## SCO1222 – Amidinotransferase, Streptomyces coelicolor

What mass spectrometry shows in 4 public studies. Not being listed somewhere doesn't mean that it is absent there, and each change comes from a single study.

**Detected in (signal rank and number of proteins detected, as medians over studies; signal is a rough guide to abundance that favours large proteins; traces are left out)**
  cultured cells — #390 of 1900 (2 studies, 350 to 440)

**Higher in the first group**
  strain 2H1I vs wild type, in Streptomyces coelicolor colonies grown on SFM agar: 66-fold (n=3)
  strain 9H1A vs wild type, in Streptomyces coelicolor colonies grown on SFM agar: 69-fold (n=3)

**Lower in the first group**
  41 h vs 29 h after inoculation (after vs before phosphate depletion), in mycelium of Streptomyces coelicolor M145 from batch fermentations: 2.2-fold (n=3)
  M1152 vs M145 at 33 h after inoculation, in mycelium of Streptomyces coelicolor M1152 from batch fermentations vs mycelium of Streptomyces coelicolor M145 from batch fermentations: quantified only in M145 33 h (n=3)